Atg13 – Autophagy-related protein 13 homolog in Drosophila melanogaster [Q9VHR6]

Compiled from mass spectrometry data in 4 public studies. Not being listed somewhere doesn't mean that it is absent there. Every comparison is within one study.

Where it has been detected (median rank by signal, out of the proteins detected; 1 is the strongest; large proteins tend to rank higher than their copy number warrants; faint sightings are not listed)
  larva [no. 3400 of 5000 (1 study)]
  prepupa [no. 4000 of 6900 (1 study)]

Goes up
  dissected guts of adult male Drosophila melanogaster; P. entomophila infection (6 h) vs uninfected: quantified only in male 6 h infected (n=5)
  dissected guts of adult male Drosophila melanogaster; P. entomophila infection (16 h) vs uninfected: quantified only in male 16 h infected (n=5)

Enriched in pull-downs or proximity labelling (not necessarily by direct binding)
  streptavidin pull-downs of biotinylated proteins from flies with pan-neuronal expression of TurboID-Rab2; active TurboID-Rab2 Q65L vs inactive TurboID-Rab2 S20N: 2.3× (n=4)
  anti-GFP pull-downs from salivary glands of third instar Drosophila melanogaster larvae; MIM-Emerald pull-down vs yw control pull-down: 3.9× (n=4)